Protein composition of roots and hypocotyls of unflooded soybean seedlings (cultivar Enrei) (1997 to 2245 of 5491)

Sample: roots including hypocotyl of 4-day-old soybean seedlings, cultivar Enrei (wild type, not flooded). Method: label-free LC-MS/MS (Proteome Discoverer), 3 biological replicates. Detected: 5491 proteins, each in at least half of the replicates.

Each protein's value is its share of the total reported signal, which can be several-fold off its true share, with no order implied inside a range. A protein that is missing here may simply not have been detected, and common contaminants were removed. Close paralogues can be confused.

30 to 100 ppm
gene	accession	description
2ODDC23	A0A0R4J5R0	Homoarginine-6-hydroxylase 2-ODD-C23
accD	P49158	Acetyl-coenzyme A carboxylase carboxyl transferase subunit beta, chloroplastic
ANS3	Q2TUV8	Anthocyanidin synthase 2
aos1	A0MAV5	Allene oxide synthase
C6SVC7	C6SVC7	Fiber protein Fb34
C6SVD3	C6SVD3	Peptidylprolyl isomerase
C6SVJ6	C6SVJ6	Signal peptidase complex subunit 2
C6SVN9	C6SVN9	ATP synthase subunit epsilon, mitochondrial
C6SX21	C6SX21	Low-density receptor-like protein
C6SXH8	C6SXH8	Heme-binding protein 2-like
C6SZ41	C6SZ41	Single-stranded DNA binding protein Ssb-like OB fold domain-containing protein
C6T1E0	C6T1E0	ACB domain-containing protein
C6T1U5	C6T1U5	Mitochondrial pyruvate carrier
C6T2R9	C6T2R9	Thioredoxin domain-containing protein
C6T5B5	C6T5B5	GDT1 family protein
C6T7X6	C6T7X6	Signal peptidase I
C6T8X3	C6T8X3	RNA helicase
C6TC08	C6TC08	3-oxoacyl-[acyl-carrier-protein] reductase
C6TCU7	C6TCU7	Homoserine dehydrogenase
C6TH02	C6TH02	GOLD domain-containing protein
C6TJ00	C6TJ00	Peptidylprolyl isomerase
C6TL29	C6TL29	Phosphoribulokinase
C6TMD0	C6TMD0	50S ribosomal protein L5, chloroplastic
CYP81E11	Q2LAL0	Cytochrome P450 monooxygenase CYP81E11
CYP97C10	I1N3W7	Protein LUTEIN DEFICIENT 5, chloroplastic
F3H2	Q3T7D5	Flavanone 3-hydroxylase
F8SMC4	F8SMC4	1-aminocyclopropane-1-carboxylate oxidase
GLYMA_01G209400	I1J9W0	40S ribosomal protein S30
GLYMA_02G066100	I1JCZ5	Aspartate kinase
GLYMA_02G277700	I1JIV1	Phytocyanin domain-containing protein
GLYMA_03G069600	I1JLN6	UMP pyrophosphorylase
GLYMA_03G128300	A0A368UIE4	Glutamine amidotransferase type-2 domain-containing protein
GLYMA_04G190100	I1JXD7	RRM domain-containing protein
GLYMA_04G247700	A0A0R0KHB4	Delta-aminolevulinic acid dehydratase
GLYMA_05G043200	A0A0R0JQU1	RRM domain-containing protein
GLYMA_05G043300	I1K064	Protein-L-isoaspartate O-methyltransferase
GLYMA_05G046900	A0A0R0JQZ9	Citrulline--aspartate ligase
GLYMA_05G134900	A0A0R0JUY4	Uncharacterized protein
GLYMA_05G214200	I1K6B7	V-type proton ATPase subunit E
GLYMA_06G056000	I1K8G3	Uncharacterized protein
GLYMA_07G028600	I1KGY8	Glycerol kinase
GLYMA_07G125900	I1KJR7	Acid phosphatase
GLYMA_07G193600	A0A0R0JCW2	Tyrosinase copper-binding domain-containing protein
GLYMA_08G115800	A0A0R4J3S4	14_3_3 domain-containing protein
GLYMA_08G152800	K7L6W0	LRRNT_2 domain-containing protein
GLYMA_09G018500	I1L090	Endoglucanase
GLYMA_09G042000	I1L0W9	Acyl-CoA dehydrogenase IBR3
GLYMA_09G126300	A0A368UKJ9	Pyruvate kinase
GLYMA_09G281900	I1L776	Isoliquiritigenin 2'-O-methyltransferase
GLYMA_10G042000	A0A0R0HXE9	Uncharacterized protein
GLYMA_11G170300	I1LLM7	Asparagine synthetase [glutamine-hydrolyzing]
GLYMA_11G175200	A0A0R0HSJ5	Peptidyl-prolyl cis-trans isomerase
GLYMA_12G078100	I1LR60	RuBisCO large subunit-binding protein subunit alpha, chloroplastic
GLYMA_12G135200	I1LSM6	Trafficking protein particle complex subunit
GLYMA_12G201900	I1LUE0	Ribosomal_S7 domain-containing protein
GLYMA_13G004600	A0A0R4J4X2	AP complex subunit sigma
GLYMA_13G167800	K7M084	Ribonucloprotein
GLYMA_13G229200	A0A368UHE3	TOG domain-containing protein
GLYMA_13G362800	I1M5Q9	DUF642 domain-containing protein
GLYMA_16G032900	I1MKS9	Mitogen-activated protein kinase
GLYMA_16G150300	A0A0R0FQV9	Xyloglucan endotransglucosylase/hydrolase
GLYMA_17G125700	C6F119	Chloroplast RNA binding protein
GLYMA_17G242300	K7MNQ0	SCP2 domain-containing protein
GLYMA_18G208300	I1N337	Glycosyltransferase
GLYMA_19G237700	I1NC18	Glutathione synthetase
GLYMA_19G245400	I1NCA0	Chitinase
GLYMA_19G248600	A0A368UGI4	EF-hand domain-containing protein
GLYMA_20G117100	I1NFK8	glutamine--tRNA ligase
GmCHR6	A0A2Z5WQ86	Chalcone reductase
GSTL1	I1JPH6	Lambda class glutathione S-transferase
J7EPL5	J7EPL5	Ketol-acid reductoisomerase
LOC100170733	A0A0R4J2K3	alanine--glyoxylate transaminase
LOC100301880	B6ZK00	Peroxisomal biogenesis factor 11 family protein
LOC100305447	C6ZS00	Disease resistance protein/LRR protein-related protein
LOC100305622	C6SVX9	HMA domain-containing protein
LOC100305724	C6SWD5	Glutaredoxin domain-containing protein
LOC100306624	C6T078	60S ribosomal protein L35
LOC100499698	C6SVL7	UBC core domain-containing protein
LOC100499929	C6SYA8	Cytochrome c domain-containing protein
LOC100500068	C6SZZ5	Histone H2A
LOC100500080	C6T019	Stress-response A/B barrel domain-containing protein
LOC100500111	I1JMI6	UMP-CMP kinase
LOC100500267	C6T172	Thioredoxin-like_fold domain-containing protein
LOC100500307	A0A0R0L186	SHSP domain-containing protein
LOC100526985	C6T2Y3	Single-stranded DNA binding protein Ssb-like OB fold domain-containing protein
LOC100527071	C6T374	VOC domain-containing protein
LOC100527451	C6T4D3	CHCH domain-containing protein
LOC100776220	K7KWT9	RRM domain-containing protein
LOC100776439	I1MHK8	J domain-containing protein
LOC100777309	A0A0R0JCA1	Carboxypeptidase
LOC100777446	I1LP66	WEB family protein
LOC100777651	I1KM07	methylcrotonoyl-CoA carboxylase
LOC100777954	I1LNG1	Alpha-galactosidase
LOC100777972	I1JT95	Uncharacterized protein
LOC100778397	I1MMY1	Str_synth domain-containing protein
LOC100778528	C6TFI3	BolA-like protein
LOC100778966	I1KZR0	Dynamin GTPase
LOC100779323	I1JHQ6	Uncharacterized protein
LOC100779813	I1MQ52	Abhydrolase_3 domain-containing protein
LOC100779969	A0A0R0GA14	SHSP domain-containing protein
LOC100779979	I1KJ86	Endoplasmic reticulum transmembrane protein
LOC100780723	C6TGL4	Secretory carrier-associated membrane protein
LOC100780794	I1JRW5	Eukaryotic translation initiation factor 4C
LOC100780863	I1KIU7	Protein CASP
LOC100781100	I1L5T1	Eukaryotic translation initiation factor 3 subunit I
LOC100781350	I1NIY6	Seryl-tRNA synthetase
LOC100781504	I1LJ90	Coatomer subunit alpha
LOC100781923	A0A0R0H2Z4	11-oxo-beta-amyrin 30-oxidase
LOC100782245	A0A0R0K5D1	Protein arginine N-methyltransferase
LOC100782562	I1LA26	N-acetyltransferase domain-containing protein
LOC100782678	I1KPW7	3-hydroxyisobutyrate dehydrogenase-like 1, mitochondrial
LOC100782805	C6TG15	Transcription factor Pur-alpha 1
LOC100782892	I1J7T0	Pectinesterase
LOC100783508	I1LTL9	Cell division cycle protein 48 homolog
LOC100784551	I1LKR1	Sec23/Sec24 trunk domain-containing protein
LOC100784651	I1J8Z9	Clathrin heavy chain
LOC100784721	I1LJA4	Nop domain-containing protein
LOC100784739	I1N696	RNA helicase
LOC100785611	C6TNZ4	Ferredoxin
LOC100785725	I1J9H6	Cysteine desulfurase
LOC100785968	I1NAK9	1,4-alpha-glucan branching enzyme
LOC100786164	I1NIH4	PH domain-containing protein
LOC100786514	I1JZN0	Ribulose-phosphate 3-epimerase
LOC100787300	I1KSR1	Transmembrane 9 superfamily member
LOC100787619	K7LWT5	Subtilisin-like protease SBT2.6
LOC100787662	I1KXQ3	Uncharacterized protein
LOC100788765	K7K9D0	HP domain-containing protein
LOC100789212	I1K9B3	AB hydrolase-1 domain-containing protein
LOC100789813	I1L6C2	Protein kinase domain-containing protein
LOC100789864	I1JUN3	DAO domain-containing protein
LOC100790013	C6TH50	Xyloglucan endotransglucosylase/hydrolase
LOC100790294	K7L3J1	DUF7906 domain-containing protein
LOC100790380	I1JMQ2	Large ribosomal subunit protein uL4c
LOC100790443	I1KBT7	non-specific serine/threonine protein kinase
LOC100790723	K7LKS0	Exocyst complex component SEC5
LOC100790783	I1K510	Methyltransferase PMT26
LOC100790793	I1LY25	WD_REPEATS_REGION domain-containing protein
LOC100790801	I1M5D7	Serine/threonine-protein phosphatase 2A 55 kDa regulatory subunit B
LOC100790890	A0A0R0HUG2	Beta_elim_lyase domain-containing protein
LOC100790907	I1JS33	RRM domain-containing protein
LOC100791628	I1NBL9	Germin-like protein
LOC100791896	I1KW20	Prohibitin
LOC100792252	I1MNK0	33 kDa subunit of oxygen evolving system of photosystem II
LOC100792325	I1LJD2	Phenylalanine--tRNA ligase
LOC100792355	I1LPE4	Uncharacterized protein
LOC100792948	I1KUF1	Fn3_like domain-containing protein
LOC100794248	I1JPQ2	S-adenosylmethionine synthase
LOC100794766	I1JK48	GrpE protein homolog
LOC100794995	I1LYC1	SEC7 domain-containing protein
LOC100795007	I1KBB6	4-alpha-glucanotransferase
LOC100795029	I1MEH3	Allantoinase
LOC100795575	C6TB56	PKS_ER domain-containing protein
LOC100796129	I1L5H6	Component of oligomeric Golgi complex 7
LOC100796209	I1LV18	Probable bifunctional methylthioribulose-1-phosphate dehydratase/enolase-phosphatase E1
LOC100796239	I1KDC1	MBD domain-containing protein
LOC100796587	I1M0G8	SUN domain-containing protein
LOC100796697	I1JPB4	TOG domain-containing protein
LOC100797105	I1K5K3	S5 DRBM domain-containing protein
LOC100797189	I1L007	MO25-like protein
LOC100797636	I1LTS0	Arogenate dehydratase
LOC100797950	I1N587	Protein-lysine N-methyltransferase GLYMA_18G292800
LOC100798485	C6TC92	33 kDa subunit of oxygen evolving system of photosystem II
LOC100798786	I1MTN1	Xpo1 domain-containing protein
LOC100798944	A0A0R0J2L9	GrpE protein homolog
LOC100799485	C6TMU7	60S ribosomal protein L27
LOC100799658	A0A0R0IM79	CAAX prenyl protease
LOC100799923	I1LV40	PKS_ER domain-containing protein
LOC100800668	I1MAE6	PKS_ER domain-containing protein
LOC100801376	I1LY75	Ubiquinone biosynthesis protein
LOC100801575	I1M7Y3	Adenylosuccinate lyase
LOC100801782	I1KXW8	Reticulon-like protein
LOC100802014	I1LBV4	Ubiquitin carboxyl-terminal hydrolase
LOC100802143	I1MQD0	T-complex protein 1 subunit gamma
LOC100802280	I1LWR5	UDP-glucose 6-dehydrogenase
LOC100803124	I1LSZ7	Proteasome subunit alpha type
LOC100803464	I1LS05	LanC-like protein GCL2
LOC100803958	I1LEE5	EGF_CA domain-containing protein
LOC100804178	I1LU78	Peroxisome biogenesis protein 22
LOC100804285	I1L4K9	Elongation factor Ts, mitochondrial
LOC100804850	A0A0R0HXH4	Methylcrotonoyl-CoA carboxylase subunit alpha, mitochondrial
LOC100804911	I1K832	WPP domain-containing protein
LOC100805072	I1NHR3	Coatomer subunit alpha
LOC100805131	I1KYG4	RRM domain-containing protein
LOC100805445	I1K672	Importin N-terminal domain-containing protein
LOC100805941	I1LJH2	4-hydroxy-3-methylbut-2-enyl diphosphate reductase
LOC100806342	K7KU93	Aamy domain-containing protein
LOC100806914	K7MGK0	AP-4 complex subunit epsilon
LOC100807408	I1K7F0	AAA domain-containing protein
LOC100807708	I1JUT9	ER membrane protein complex subunit 1
LOC100807919	I1K478	YTH domain-containing protein
LOC100808698	I1JAU1	5'-nucleotidase
LOC100808777	I1LTF5	Transmembrane 9 superfamily member
LOC100809101	I1L922	Gln-synt_C domain-containing protein
LOC100809121	C6TL24	LIM zinc-binding domain-containing protein
LOC100809972	I1L456	Aldose 1-epimerase
LOC100810190	A0A0R4J461	Protoporphyrinogen oxidase
LOC100811200	I1MMC2	t-SNARE coiled-coil homology domain-containing protein
LOC100811247	I1JE07	caffeoyl-CoA O-methyltransferase
LOC100811344	I1MBZ0	4-coumarate--CoA ligase-like 5
LOC100811383	I1MR83	DUF3700 domain-containing protein
LOC100811391	K7KA83	E1 ubiquitin-activating enzyme
LOC100811808	I1JRU2	TOG domain-containing protein
LOC100811902	I1J8I8	Vacuolar protein sorting-associated protein 35
LOC100811958	C6TAY3	Prohibitin
LOC100812354	A0A0R0EMR0	Cystathionine beta-lyase, chloroplastic
LOC100812549	I1LTW8	CN hydrolase domain-containing protein
LOC100812565	I1K694	UDP-glucose 4-epimerase
LOC100812958	I1KIH3	PCI domain-containing protein
LOC100813121	I1KB42	SAM domain-containing protein
LOC100813950	I1JQW0	Protein kinase domain-containing protein
LOC100814521	I1LPL0	Delta(24)-sterol reductase
LOC100814972	A0A0R0FND9	ATP:AMP phosphotransferase
LOC100815500	I1J575	Signal recognition particle receptor subunit beta
LOC100815624	A0A0R0J0J8	Ribonuclease T(2)
LOC100815799	I1MCE2	Signal recognition particle 54 kDa protein
LOC100816517	I1KII8	ArsA/GET3 Anion-transporting ATPase-like domain-containing protein
LOC100816527	A0A0R4J598	Cystatin domain-containing protein
LOC100816590	K7K898	RRM domain-containing protein
LOC100816664	I1KE56	Ubiquitin carboxyl-terminal hydrolase
LOC100816810	I1K4B0	6-phosphogluconate dehydrogenase NADP-binding domain-containing protein
LOC100817424	I1MKC8	Starch synthase, chloroplastic/amyloplastic
LOC100817481	I1N512	Amidohydro-rel domain-containing protein
LOC100817904	I1KA79	tRNA_edit domain-containing protein
LOC100818066	I1JZL5	Flavin-containing monooxygenase
LOC100818152	C6TE76	Abhydrolase_2 domain-containing protein
LOC100818156	I1MUP6	CBS domain-containing protein
LOC100818188	C6THR1	3-hydroxyisobutyryl-CoA hydrolase
LOC100818371	I1JNI2	C2 domain-containing protein
LOC100818443	I1KAQ7	Phosphomevalonate kinase
LOC100818905	I1JKA6	RNA helicase
LOC100818930	I1JST7	Uncharacterized protein
LOC100819162	I1M292	Delta(3)-Delta(2)-enoyl-CoA isomerase
LOC100819847	I1ND14	Pyrophosphate--fructose 6-phosphate 1-phosphotransferase subunit alpha
LOC100819867	K7M387	Carbamoyl-phosphate synthase (glutamine-hydrolyzing)
LOC100820087	I1KS24	Polysacc_synt_4 domain-containing protein
LOC100820311	I1JF25	PMR5N domain-containing protein
LOC100820568	I1M296	CTLH domain-containing protein
LOC102663900	I1MIW5	Spermidine hydroxycinnamoyl transferase
LOC102668537	A0A0R0EQE5	Methyltransferase
nad1	M1FN34	NADH-ubiquinone oxidoreductase chain 1
PDIS-2	A0A0R0ERR6	Protein disulfide-isomerase
PIP1-8	C6TEZ8	Aquaporin PIP1-8
PIP2-11	A0A0R0G0H4	Uncharacterized protein
Q39834	Q39834	Clathrin heavy chain
Q8W0V9	Q8W0V9	24 kDa protein SC24
Q944T1	Q944T1	Inosine-5'-monophosphate dehydrogenase-like protein
SG-4	I1J5P9	Glycosyltransferase
sra2	Q39845	Small GTP-binding protein
WBb225L1.19	I1LQ06	Coatomer subunit delta